## Bos taurus UAP1L1 – UDP-N-acetylglucosamine pyrophosphorylase 1 like 1 [G3N337]

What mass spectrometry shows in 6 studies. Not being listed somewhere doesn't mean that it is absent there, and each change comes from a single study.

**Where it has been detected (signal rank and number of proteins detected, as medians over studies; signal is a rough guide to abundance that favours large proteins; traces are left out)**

myoblasts [rank 1200 of 4800 (1 study)]
kidney [rank 1400 of 5200 (1 study)]
anterior pituitary [rank 1500 of 3800 (1 study)]
submandibular gland [rank 1600 of 3100 (1 study)]
testis [rank 2900 of 4400 (1 study)]
arcuate nucleus [rank 2900 of 4300 (1 study)]

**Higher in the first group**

conventional differentiation medium vs undifferentiated myoblasts in myoblast medium, in primary bovine myoblast lines derived from skeletal muscle and expanded in culture: 1.8× (n=2)